## TRIM47, Uncharacterized protein in Gallus gallus

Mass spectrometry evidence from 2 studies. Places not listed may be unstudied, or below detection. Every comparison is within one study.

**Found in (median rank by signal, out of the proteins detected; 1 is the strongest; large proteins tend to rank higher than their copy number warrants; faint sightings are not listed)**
• bursa of Fabricius (Gallus gallus with Reticuloendotheliosis virus): no. 2500 of 5600 (1 study)

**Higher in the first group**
• day 15 vs day 1 of chondrogenic culture [chondrogenic micromass cultures from chicken embryonic limb bud chondroprogenitor cells]: 5x (n=3)
• day 6 vs day 1 of chondrogenic culture [chondrogenic micromass cultures from chicken embryonic limb bud chondroprogenitor cells]: 2.8x (n=3)